Immunoglobulin heavy variable 8-8 (Ighv8-8) in Mus musculus [A0A0A6YXQ0]

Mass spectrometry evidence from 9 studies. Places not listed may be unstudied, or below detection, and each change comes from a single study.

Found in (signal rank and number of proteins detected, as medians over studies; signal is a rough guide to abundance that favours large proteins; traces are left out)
- blood plasma — #280 of 960 (5 studies, 210 to 450)
- synovial fluid — #1300 of 2000 (1 study)
- bloodstream-form parasites (Trypanosoma brucei brucei with Mus musculus) — #2900 of 5300 (1 study)
- colon — #4100 of 7500 (1 study)
- thoracic aorta — #5000 of 7900 (1 study)

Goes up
- blood plasma of male C57BL/6J mice; endurance exercise vs no exercise, both on a high-fat diet: 4.5x (n=11)
- blood plasma of haptoglobin-knockout mice; 12 days after Trypanosoma brucei brucei infection vs before infection, in haptoglobin-knockout mice: 8.8x (n=3)